**Gallus gallus EPB41L1 (FERM domain-containing protein) [A0A1D5P7E3]**

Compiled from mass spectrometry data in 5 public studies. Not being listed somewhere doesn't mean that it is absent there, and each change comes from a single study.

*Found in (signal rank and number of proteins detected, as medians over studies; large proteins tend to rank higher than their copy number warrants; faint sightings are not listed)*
- bursa of Fabricius (Gallus gallus with Reticuloendotheliosis virus)  #2000 of 5600 (1 study)
- chondrogenic micromass culture  #3200 of 5900 (1 study)
- midbrain  #3600 of 5800 (1 study)
- DT40 cells  #4200 of 6100 (1 study)

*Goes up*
- day 6 vs day 1 of chondrogenic culture, in chondrogenic micromass cultures from chicken embryonic limb bud chondroprogenitor cells: 1.8x (n=3)

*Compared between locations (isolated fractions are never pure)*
- migrasomes (collagen) vs cell body, in Gallus gallus embryo cells: 1.7x higher (n=3)